## TGF-β1 activation of human LX-2 hepatic stellate cells: conditioned medium proteome

Medium conditioned by LX-2 human hepatic stellate cells treated with TGF-β1 was compared with medium from untreated cells. TGF-β1 is the central profibrotic cytokine that converts stellate cells into matrix-producing myofibroblasts in liver fibrosis, including metabolic dysfunction-associated steatohepatitis. The comparison captures how activation reshapes what the cells release.

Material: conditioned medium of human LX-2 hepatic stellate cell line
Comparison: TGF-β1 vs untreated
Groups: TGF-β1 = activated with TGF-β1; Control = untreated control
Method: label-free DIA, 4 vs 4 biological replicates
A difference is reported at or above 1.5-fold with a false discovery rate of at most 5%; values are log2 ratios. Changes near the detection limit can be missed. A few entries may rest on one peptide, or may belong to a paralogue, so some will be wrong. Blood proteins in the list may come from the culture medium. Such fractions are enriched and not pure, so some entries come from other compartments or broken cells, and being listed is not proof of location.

Of 5022 proteins compared, 139 were higher and 76 lower in “TGF-β1” than in “Control”.

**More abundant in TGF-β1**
BGN, Biglycan [P21810] | +3.1, 4/4 agree
IL11, Interleukin-11 [P20809] | +3.0, 4/4 agree
VEGFA, Vascular endothelial growth factor A, long form [P15692] | +2.5, 4/4 agree
DPT, Dermatopontin [Q07507] | +2.3, 4/4 agree
ARHGAP21, Rho GTPase-activating protein 21 [Q5T5U3] | +2.2, 4/4 agree
INHBA, Inhibin beta A chain [P08476] | +2.2, 4/4 agree
TGFBI, Transforming growth factor-beta-induced protein ig-h3 [Q15582] | +2.1, 4/4 agree
EDN1, Endothelin-1 [P05305] | +2.0, 4/4 agree
TNFAIP6, Tumor necrosis factor-inducible gene 6 protein [P98066] | +2.0, 4/4 agree
C11orf74, Isoform of Q86VG3, Protein C11orf74 [B4DYW4] | +1.9, 4/4 agree
COL4A2, Collagen alpha-2(IV) chain [P08572] | +1.9, 4/4 agree
CCL7, C-C motif chemokine 7 [P80098] | +1.9, 4/4 agree
THBS1, Thrombospondin-1 [P07996] | +1.9, 4/4 agree
FSTL3, Follistatin-related protein 3 [O95633] | +1.8, 4/4 agree
COL1A1, Collagen alpha-1(I) chain [P02452] | +1.8, 4/4 agree
TIMP1, Metalloproteinase inhibitor 1 [P01033] | +1.8, 4/4 agree
TGFB2, Transforming growth factor beta-2 proprotein [P61812] | +1.8, 4/4 agree
FN1, Fibronectin [P02751] | +1.7, 4/4 agree
NCR3LG1, Natural cytotoxicity triggering receptor 3 ligand 1 [Q68D85] | +1.7, 3/3 agree
CDH11, Cadherin-11 [P55287] | +1.7, 4/4 agree
SERPINE2, Glia-derived nexin [P07093] | +1.7, 4/4 agree
COL5A1, Collagen alpha-1(V) chain [P20908] | +1.7, 4/4 agree
SPARC, SPARC [P09486] | +1.7, 4/4 agree
COL4A1, Collagen alpha-1(IV) chain [P02462] | +1.7, 4/4 agree
SSC5D, Soluble scavenger receptor cysteine-rich domain-containing protein SSC5D [A1L4H1] | +1.6, 4/4 agree
MMP7, Matrilysin [P09237] | +1.6, 4/4 agree
XYLT1, Xylosyltransferase 1 [Q86Y38] | +1.6, 4/4 agree
IL6, Interleukin-6 [P05231] | +1.6, 4/4 agree
SLC22A4, Solute carrier family 22 member 4 [Q9H015] | +1.6, 3/3 agree
COL5A2, Collagen alpha-2(V) chain [P05997] | +1.6, 4/4 agree
LRRC15, Leucine-rich repeat-containing protein 15 [Q8TF66] | +1.5, 4/4 agree
JAG1, Protein jagged-1 [P78504] | +1.5, 4/4 agree
PDGFB, Platelet-derived growth factor subunit B [P01127] | +1.5, 4/4 agree
LTBP2, Latent-transforming growth factor beta-binding protein 2 [Q14767] | +1.5, 4/4 agree
GTF2IRD2B/GTF2IRD2, General transcription factor II-I repeat domain-containing protein 2B [Q6EKJ0] | +1.5, 4/4 agree
CHST11, Carbohydrate sulfotransferase 11 [Q9NPF2] | +1.5, 4/4 agree
SERPINE1, Plasminogen activator inhibitor 1 [P05121] | +1.4, 4/4 agree
CCL2, C-C motif chemokine 2 [P13500] | +1.4, 4/4 agree
NGLY1, Peptide-N(4)-(N-acetyl-beta-glucosaminyl)asparagine amidase [Q96IV0] | +1.4, 4/4 agree
TTLL4, Tubulin monoglutamylase TTLL4 [Q14679] | +1.4, 2/2 agree
MYO10, Unconventional myosin-X [Q9HD67] | +1.4, 4/4 agree
PRG4, Proteoglycan 4 [Q92954] | +1.4, 4/4 agree
FLT1, Vascular endothelial growth factor receptor 1 [P17948] | +1.3, 4/4 agree
SH3BP4, SH3 domain-binding protein 4 [Q9P0V3] | +1.3, 4/4 agree
CCN2, CCN family member 2 [P29279] | +1.3, 4/4 agree
COL4A3, Collagen alpha-3(IV) chain [Q01955] | +1.3, 4/4 agree
COL16A1, Collagen alpha-1(XVI) chain [Q07092] | +1.3, 4/4 agree
RBM7, RNA-binding protein 7 [Q9Y580] | +1.3, 4/4 agree
MGP, Matrix Gla protein [P08493] | +1.3, 4/4 agree
ADAM19, Disintegrin and metalloproteinase domain-containing protein 19 [Q9H013] | +1.3, 4/4 agree
ACOX3, Peroxisomal acyl-coenzyme A oxidase 3 [O15254] | +1.2, 2/2 agree
AEBP1, Adipocyte enhancer-binding protein 1 [Q8IUX7] | +1.2, 4/4 agree
MLX, Max-like protein X [Q9UH92] | +1.2, 4/4 agree
TGFB1, Transforming growth factor beta-1 proprotein [P01137] | +1.2, 4/4 agree
MATN3, Matrilin-3 [O15232] | +1.2, 4/4 agree
SEMA7A, Semaphorin-7A [O75326] | +1.2, 4/4 agree
OSBP2, Oxysterol-binding protein 2 [Q969R2] | +1.2, 4/4 agree
OBSCN, Obscurin [Q5VST9] | +1.2, 4/4 agree
IGFBP3, Insulin-like growth factor-binding protein 3 [P17936] | +1.2, 4/4 agree
ANGPTL2, Angiopoietin-related protein 2 [Q9UKU9] | +1.2, 4/4 agree
TNFAIP3, Tumor necrosis factor alpha-induced protein 3 [P21580] | +1.2, 3/3 agree
PXDN, Peroxidasin homolog [Q92626] | +1.2, 4/4 agree
UCK2, Uridine-cytidine kinase 2 [Q9BZX2] | +1.1, 4/4 agree
AMIGO2, Amphoterin-induced protein 2 [Q86SJ2] | +1.1, 4/4 agree
COL1A2, Collagen alpha-2(I) chain [P08123] | +1.1, 4/4 agree
SIRPA, Tyrosine-protein phosphatase non-receptor type substrate 1 [P78324] | +1.1, 4/4 agree
VCAN, Versican core protein [P13611] | +1.1, 4/4 agree
SERPINA9, Serpin A9 [Q86WD7] | +1.1, 4/4 agree
SLC29A1, Equilibrative nucleoside transporter 1 [Q99808] | +1.0, 3/3 agree
SPOCK1, Testican-1 [Q08629] | +1.0, 4/4 agree
DHX32, Putative pre-mRNA-splicing factor ATP-dependent RNA helicase DHX32 [Q7L7V1] | +1.0, 4/4 agree
LMCD1, LIM and cysteine-rich domains protein 1 [Q9NZU5] | +1.0, 4/4 agree
LFNG, Beta-1,3-N-acetylglucosaminyltransferase lunatic fringe [Q8NES3] | +1.0, 4/4 agree
HAPLN1, Hyaluronan and proteoglycan link protein 1 [P10915] | +1.0, 4/4 agree
PIK3IP1, Phosphoinositide-3-kinase-interacting protein 1 [Q96FE7] | +1.0, 4/4 agree
HAPLN3, Hyaluronan and proteoglycan link protein 3 [Q96S86] | +1.0, 4/4 agree
COL6A3, Collagen alpha-3(VI) chain [P12111] | +1.0, 4/4 agree
HTRA1, Serine protease HTRA1 [Q92743] | +1.0, 4/4 agree
LIPG, Endothelial lipase [Q9Y5X9] | +1.0, 4/4 agree
MMP2, 72 kDa type IV collagenase [P08253] | +0.9, 4/4 agree
TNS1, Tensin-1 [Q9HBL0] | +0.9, 4/4 agree
IGFBP7, Insulin-like growth factor-binding protein 7 [Q16270] | +0.9, 4/4 agree
COL7A1, Collagen alpha-1(VII) chain [Q02388] | +0.9, 4/4 agree
RELL1, RELT-like protein 1 [Q8IUW5] | +0.9, 4/4 agree
COL25A1, Collagen alpha-1(XXV) chain [Q9BXS0] | +0.9, 4/4 agree
FBN1, Fibrillin-1 [P35555] | +0.9, 4/4 agree
SRPX2, Sushi repeat-containing protein SRPX2 [O60687] | +0.9, 4/4 agree
LOX, Protein-lysine 6-oxidase [P28300] | +0.9, 4/4 agree
NRP2, Neuropilin-2 [O60462] | +0.8, 4/4 agree
COL11A1, Collagen alpha-1(XI) chain [P12107] | +0.8, 4/4 agree
TNFRSF12A, Tumor necrosis factor receptor superfamily member 12A [Q9NP84] | +0.8, 4/4 agree
SSBP2/SSBP3, Single-stranded DNA-binding protein 2 [P81877] | +0.8, 4/4 agree
PDGFA, Platelet-derived growth factor subunit A [P04085] | +0.8, 4/4 agree
CDH2, Cadherin-2 [P19022] | +0.8, 4/4 agree
RHBDL3, Rhomboid-related protein 3 [P58872] | +0.8, 2/2 agree
TXNDC15, Thioredoxin domain-containing protein 15 [Q96J42] | +0.8, 4/4 agree
FKBP14, Peptidyl-prolyl cis-trans isomerase FKBP14 [Q9NWM8] | +0.8, 4/4 agree
SRPX, Sushi repeat-containing protein SRPX [P78539] | +0.8, 4/4 agree
TIMP2, Metalloproteinase inhibitor 2 [P16035] | +0.8, 4/4 agree
P3H2, Prolyl 3-hydroxylase 2 [Q8IVL5] | +0.8, 4/4 agree
ADAM12, Disintegrin and metalloproteinase domain-containing protein 12 [O43184] | +0.8, 4/4 agree
DCBLD1, Discoidin, CUB and LCCL domain-containing protein 1 [Q8N8Z6] | +0.8, 4/4 agree
CKAP2L, Cytoskeleton-associated protein 2-like [Q8IYA6] | +0.8, 4/4 agree
PVR, Poliovirus receptor [P15151] | +0.7, 4/4 agree
CEP43, Centrosomal protein 43 [O95684] | +0.7, 4/4 agree
PLCD1, 1-phosphatidylinositol 4,5-bisphosphate phosphodiesterase delta-1 [P51178] | +0.7, 4/4 agree
LLPH, Protein LLP homolog [Q9BRT6] | +0.7, 4/4 agree
ADAMTS7, A disintegrin and metalloproteinase with thrombospondin motifs 7 [Q9UKP4] | +0.7, 4/4 agree
TIMP3, Metalloproteinase inhibitor 3 [P35625] | +0.7, 4/4 agree
COL3A1, Collagen alpha-1(III) chain [P02461] | +0.7, 4/4 agree
RRP12, RRP12-like protein [Q5JTH9] | +0.7, 4/4 agree
GFPT2, Glutamine--fructose-6-phosphate aminotransferase [isomerizing] 2 [O94808] | +0.7, 4/4 agree
THBS2, Thrombospondin-2 [P35442] | +0.7, 4/4 agree
NT5DC3, 5'-nucleotidase domain-containing protein 3 [Q86UY8] | +0.7, 4/4 agree
CRTAP, Cartilage-associated protein [O75718] | +0.7, 4/4 agree
ASNS, Asparagine synthetase [glutamine-hydrolyzing] [P08243] | +0.7, 4/4 agree
SH3PXD2A, SH3 and PX domain-containing protein 2A [Q5TCZ1] | +0.7, 4/4 agree
PLOD2, Procollagen-lysine,2-oxoglutarate 5-dioxygenase 2 [O00469] | +0.7, 4/4 agree
ICAM5, Intercellular adhesion molecule 5 [Q9UMF0] | +0.7, 4/4 agree
P4HA2, Prolyl 4-hydroxylase subunit alpha-2 [O15460] | +0.7, 4/4 agree
GOLGA8CP/GOLGA8S/GOLGA8DP, Golgin subfamily A member 8C [A6NN73] | +0.7, 3/3 agree
CHID1, Chitinase domain-containing protein 1 [Q9BWS9] | +0.6, 4/4 agree
GALNT16, Polypeptide N-acetylgalactosaminyltransferase 16 [Q8N428] | +0.6, 4/4 agree
ADAMTS6, A disintegrin and metalloproteinase with thrombospondin motifs 6 [Q9UKP5] | +0.6, 4/4 agree
RALB, Ras-related protein Ral-B [P11234] | +0.6, 4/4 agree
CALU, Calumenin [O43852] | +0.6, 4/4 agree
FRMD6, FERM domain-containing protein 6 [Q96NE9] | +0.6, 4/4 agree
EDRF1, Erythroid differentiation-related factor 1 [Q3B7T1] | +0.6, 4/4 agree
CCDC80, Coiled-coil domain-containing protein 80 [Q76M96] | +0.6, 4/4 agree
GNL3, Guanine nucleotide-binding protein-like 3 [Q9BVP2] | +0.6, 4/4 agree
PPP1R13L, RelA-associated inhibitor [Q8WUF5] | +0.6, 4/4 agree
FGF2, Fibroblast growth factor 2 [P09038] | +0.6, 4/4 agree
MDGA1, MAM domain-containing glycosylphosphatidylinositol anchor protein 1 [Q8NFP4] | +0.6, 3/3 agree
LMAN1, Protein ERGIC-53 [P49257] | +0.6, 4/4 agree
UBL5, Ubiquitin-like protein 5 [Q9BZL1] | +0.6, 4/4 agree
PALLD, Palladin [Q8WX93] | +0.6, 4/4 agree
MRC2, C-type mannose receptor 2 [Q9UBG0] | +0.6, 4/4 agree

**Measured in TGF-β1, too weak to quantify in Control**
PI16, Peptidase inhibitor 16 [Q6UXB8] | 4/4 replicates
GAL, Galanin peptides [P22466] | 4/4 replicates

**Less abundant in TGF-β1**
CST1, Cystatin-SN [P01037] | -3.7, 4/4 agree
MMP1, Interstitial collagenase [P03956] | -3.4, 4/4 agree
PTX3, Pentraxin-related protein PTX3 [P26022] | -3.2, 4/4 agree
SFRP1, Secreted frizzled-related protein 1 [Q8N474] | -2.7, 4/4 agree
CXCL1, Growth-regulated alpha protein [P09341] | -2.7, 4/4 agree
TCN2, Transcobalamin-2 [P20062] | -2.3, 4/4 agree
TNFRSF1B, Tumor necrosis factor receptor superfamily member 1B [P20333] | -1.7, 2/2 agree
CXCL8, Interleukin-8 [P10145] | -1.7, 3/3 agree
DKK1, Dickkopf-related protein 1 [O94907] | -1.6, 4/4 agree
RARRES2, Retinoic acid receptor responder protein 2 [Q99969] | -1.5, 4/4 agree
LAMA5, Laminin subunit alpha-5 [O15230] | -1.5, 4/4 agree
IFIT1, Antiviral innate immune response effector IFIT1 [P09914] | -1.4, 2/2 agree
SLIT2, Slit homolog 2 protein [O94813] | -1.3, 4/4 agree
H2AC4/H2AC25/H2AC6, Histone H2A type 1-B/E [P04908] | -1.2, 4/4 agree
CXCL5, C-X-C motif chemokine 5 [P42830] | -1.2, 4/4 agree
MSTN, Growth/differentiation factor 8 [O14793] | -1.2, 4/4 agree
CLDN11, Claudin-11 [O75508] | -1.2, 3/3 agree
CCN3, CCN family member 3 [P48745] | -1.1, 4/4 agree
WIPI1, WD repeat domain phosphoinositide-interacting protein 1 [Q5MNZ9] | -1.1, 3/3 agree
IL4I1, L-amino-acid oxidase [Q96RQ9] | -1.1, 3/3 agree
IGFBP6, Insulin-like growth factor-binding protein 6 [P24592] | -1.1, 4/4 agree
BMPER, BMP-binding endothelial regulator protein [Q8N8U9] | -1.1, 4/4 agree
CFB, Complement factor B [P00751] | -1.0, 4/4 agree
OLFML2A, Olfactomedin-like protein 2A [Q68BL7] | -1.0, 4/4 agree
FOXRED2, FAD-dependent oxidoreductase domain-containing protein 2 [Q8IWF2] | -1.0, 3/3 agree
CHRDL1, Chordin-like protein 1 [Q9BU40] | -1.0, 4/4 agree
RTN4R, Reticulon-4 receptor [Q9BZR6] | -0.9, 3/3 agree
SRGN, Serglycin [P10124] | -0.9, 4/4 agree
IGFBP5, Insulin-like growth factor-binding protein 5 [P24593] | -0.9, 4/4 agree
DGKB, Diacylglycerol kinase beta [Q9Y6T7] | -0.9, 2/2 agree
TPP1, Tripeptidyl-peptidase 1 [O14773] | -0.9, 4/4 agree
TRIP11, Thyroid receptor-interacting protein 11 [Q15643] | -0.9, 4/4 agree
SERPINB7, Serpin B7 [O75635] | -0.9, 4/4 agree
SPOCK3, Testican-3 [Q9BQ16] | -0.9, 4/4 agree
SGSH, N-sulphoglucosamine sulphohydrolase [P51688] | -0.9, 4/4 agree
COL12A1, Collagen alpha-1(XII) chain [Q99715] | -0.9, 4/4 agree
PDGFRL, Platelet-derived growth factor receptor-like protein [Q15198] | -0.9, 4/4 agree
HSPG2, Basement membrane-specific heparan sulfate proteoglycan core protein [P98160] | -0.9, 4/4 agree
MATN2, Matrilin-2 [O00339] | -0.9, 4/4 agree
AKR1C3, Aldo-keto reductase family 1 member C3 [P42330] | -0.8, 4/4 agree
GNG2, Guanine nucleotide-binding protein G(I)/G(S)/G(O) subunit gamma-2 [P59768] | -0.8, 4/4 agree
CFH, Complement factor H [P08603] | -0.8, 4/4 agree
FBLN7, Fibulin-7 [Q53RD9] | -0.8, 4/4 agree
TFPI, Tissue factor pathway inhibitor [P10646] | -0.8, 4/4 agree
CTSS, Cathepsin S [P25774] | -0.8, 4/4 agree
H2BC20P/H2BC19P, Putative histone H2B type 2-C [Q6DN03] | -0.8, 4/4 agree
GCNT1, Beta-1,3-galactosyl-O-glycosyl-glycoprotein beta-1,6-N-acetylglucosaminyltransferase [Q02742] | -0.8, 4/4 agree
MMP19, Matrix metalloproteinase-19 [Q99542] | -0.8, 4/4 agree
CTSL, Procathepsin L [P07711] | -0.8, 4/4 agree
GCNT7, Probable beta-1,3-galactosyl-O-glycosyl-glycoprotein beta-1,6-N-acetylglucosaminyltransferase 7 [Q6ZNI0] | -0.8, 4/4 agree
SMPD1, Sphingomyelin phosphodiesterase [P17405] | -0.8, 4/4 agree
ACP7, Acid phosphatase type 7 [Q6ZNF0] | -0.8, 4/4 agree
S100A6, Protein S100-A6 [P06703] | -0.8, 4/4 agree
ARHGAP29, Rho GTPase-activating protein 29 [Q52LW3] | -0.7, 4/4 agree
CD14, Monocyte differentiation antigen CD14 [P08571] | -0.7, 4/4 agree
RAC2, Ras-related C3 botulinum toxin substrate 2 [P15153] | -0.7, 4/4 agree
MMP9, Matrix metalloproteinase-9 [P14780] | -0.7, 4/4 agree
AKR1C2, Aldo-keto reductase family 1 member C2 [P52895] | -0.7, 4/4 agree
HPCAL1, Hippocalcin-like protein 1 [P37235] | -0.7, 4/4 agree
FBXL12, Isoform of Q9NXK8, F-box/LRR-repeat protein 12 [K7EIR3] | -0.7, 3/3 agree
HIF1AN, Hypoxia-inducible factor 1-alpha inhibitor [Q9NWT6] | -0.7, 4/4 agree
CSF1, Macrophage colony-stimulating factor 1 [P09603] | -0.7, 4/4 agree
SDK1, Protein sidekick-1 [Q7Z5N4] | -0.7, 4/4 agree
THSD4, Thrombospondin type-1 domain-containing protein 4 [Q6ZMP0] | -0.7, 4/4 agree
ITGBL1, Integrin beta-like protein 1 [O95965] | -0.7, 4/4 agree
IL6ST, Interleukin-6 receptor subunit beta [P40189] | -0.6, 4/4 agree
SCG2, Secretogranin-2 [P13521] | -0.6, 4/4 agree
TUBGCP4, Gamma-tubulin complex component 4 [Q9UGJ1] | -0.6, 4/4 agree
LY96, Lymphocyte antigen 96 [Q9Y6Y9] | -0.6, 4/4 agree
TRPC4/TRPC5, Short transient receptor potential channel 4 [Q9UBN4] | -0.6, 4/4 agree
CCBE1, Collagen and calcium-binding EGF domain-containing protein 1 [Q6UXH8] | -0.6, 4/4 agree
LAMA4, Laminin subunit alpha-4 [Q16363] | -0.6, 4/4 agree
TNC, Tenascin [P24821] | -0.6, 4/4 agree
C1QL1, C1q-related factor [O75973] | -0.6, 4/4 agree
ABCC4, ATP-binding cassette sub-family C member 4 [O15439] | -0.6, 4/4 agree

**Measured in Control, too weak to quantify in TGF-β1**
ANKS1A, Ankyrin repeat and SAM domain-containing protein 1A [Q92625] | 4/4 replicates

Secreted matrix and matrix-associated proteins rise, including biglycan, several collagens (types I, IV and V), fibronectin, SPARC, dermatopontin and TGFBI, together with IL11, activin A (INHBA) and VEGFA. The interstitial collagenase MMP1 falls, and so do inflammatory chemokines (CXCL1, CXCL5, IL-8), PTX3 and the Wnt antagonists SFRP1 and DKK1. Together these shifts favour matrix accumulation, though the chemokine CCL7 and the protease MMP7 rise.